**Rattus norvegicus Mrpl12 (Large ribosomal subunit protein bL12m)**

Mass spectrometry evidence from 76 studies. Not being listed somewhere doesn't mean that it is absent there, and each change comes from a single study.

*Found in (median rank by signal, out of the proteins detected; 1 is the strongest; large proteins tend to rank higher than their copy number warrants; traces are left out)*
* atrial cardiomyocytes: #360 of 4400 (1 study)
* kidney tubules: #550 of 5900 (1 study)
* primary hepatocytes: #340 of 2200 (1 study)
* left ventricle: #580 of 5400 (1 study)
* glomerulus: #630 of 6200 (1 study)
* right ventricle: #660 of 5300 (1 study)
* primitive heart tube: #880 of 7100 (1 study)
* heart left ventricle: #640 of 3300 (4 studies, 600 to 820)
* heart: #770 of 4300 (8 studies, middle half 630 to 980)
* kidney: #1000 of 7300 (3 studies, 860 to 1100)
* cardiomyocytes: #840 of 4000 (3 studies, 350 to 2200)
* right atrium: #1000 of 5700 (1 study)
* cerebellar white matter: #960 of 4900 (1 study)
* left atrium: #1100 of 5600 (1 study)
* visual cortex: #630 of 1900 (1 study)
* cerebellum molecular layer: #1100 of 5100 (1 study)
* bone marrow mesenchymal stromal cells: #1400 of 7300 (1 study)
* NR8383 cells: #1300 of 6000 (1 study)
* spermatocytes: #1200 of 4300 (1 study)
* heart primordium: #1600 of 7200 (1 study)
* ependymal cells: #660 of 1100 (1 study)
* skeletal muscle: #1200 of 3400 (1 study)
* astrocytes: #1200 of 3700 (1 study)
* testis: #1400 of 4400 (2 studies, 1100 to 1600)
* cortical neurons: #1200 of 3300 (2 studies, 1100 to 1300)
* spermatids: #1400 of 4200 (1 study)
* RCS cells: #1300 of 3400 (1 study)
* submandibular gland: #1600 of 4700 (1 study)
* thymus: #1500 of 3800 (1 study)
* colon: #1100 of 1800 (1 study)
* hippocampus: #1700 of 4000 (9 studies, middle half 1400 to 1900)
* liver: #1600 of 3600 (8 studies, middle half 1500 to 1900)
* neurointermediate lobe of pituitary: #2300 of 7400 (2 studies, 2100 to 2500)
* cardiac fibroblasts: #1400 of 2800 (1 study)
* Sertoli cells: #1800 of 4400 (1 study)
* PC12 cells: #1700 of 3700 (2 studies, 1200 to 2300)
* spinal cord: #2400 of 6700 (2 studies, 2100 to 2700)
* lung: #2600 of 7600 (2 studies, 2500 to 2700)
* medial prefrontal cortex: #2000 of 4500 (1 study)
* trigeminal ganglion: #2100 of 4800 (1 study)
* neocortex: #1800 of 3300 (1 study)
* frontal cortex: #2500 of 5800 (2 studies, 2200 to 2800)
* brain: #1800 of 3000 (4 studies, 1500 to 2700)
* cultured neuronal cells: #2800 of 6300 (1 study)
* medial amygdala: #2500 of 4500 (1 study)
* INS-1 cells: #2800 of 5000 (1 study)
* cerebral cortex: #2600 of 3900 (1 study)
* INS-1E cells: #3600 of 6300 (2 studies, 1000 to 6200)
* nucleus accumbens: #3800 of 5900 (2 studies, 2900 to 4600)

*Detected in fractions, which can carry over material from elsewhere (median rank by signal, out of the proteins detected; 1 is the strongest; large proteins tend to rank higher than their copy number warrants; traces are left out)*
* right ventricle, mitochondria: #270 of 2500 (1 study)
* liver, microsomes: #740 of 5400 (1 study)
* L6 myoblasts, membranes: #1200 of 6200 (1 study)

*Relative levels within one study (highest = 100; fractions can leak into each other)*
* left ventricle 100, right ventricle 80, right atrium 41, left atrium 36
* kidney 100, skeletal muscle 70, testis 47, lung 24
* fractions of INS-1E cells: membranes 100, whole 19, nucleus 14, cytoplasm 1

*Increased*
* angiotumoroids of primary rat breast tumor cells co-cultured with adipose-derived microvascular fragments in low-attachment culture vs spheroids of rat adipose-derived microvascular fragments grown in low-attachment culture; angiotumoroid (tumor cells plus microvascular fragments) vs microvascular fragment spheroid: 1.7-fold (n=4)
* rat RCS chondrosarcoma cells; Torin1 vs untreated, wild type: 1.6-fold (n=4)
* rat RCS chondrosarcoma cells; Torin1 vs untreated, Fam134a knockout: 1.6-fold (n=4)

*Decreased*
* membrane-enriched fraction of rat L6 myoblast cell line differentiated into myotubes; 7-day myotubes vs undifferentiated myoblasts: 1.9-fold (n=3)
* liver microsomal fraction of adult male Wistar rats; morphine (10 mg/kg daily, 10 days) vs saline control: 2.1-fold (n=3)
* lung tissue of rats; 24 h after oleic acid vs before treatment: 1.7-fold (n=3)
* neonatal rat ventricular myocytes in culture; Tbx18 transduction vs GFP transduction: 1.4-fold (n=5)

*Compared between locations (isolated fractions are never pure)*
* Rattus norvegicus; cardiac fibroblasts vs cardiomyocytes: 2.5-fold lower (n=3)
* femoral bone tissue of rats; defect callus with scaffold vs contralateral bone, diabetic rats, 21 days: 1.6-fold higher (n=4)
* Rattus norvegicus INS-1E cells; membrane fraction vs total lysate: 3.6-fold higher (n=3)
* heart tissue of rats; left atrium vs left ventricle: 2.7-fold lower (n=3)
* Rattus norvegicus; lung vs kidney: 4.5-fold lower (n=4)
* heart tissue of rats; right atrium vs right ventricle: 2-fold lower (n=3)
* Rattus norvegicus; testis vs kidney: 2-fold lower (n=4)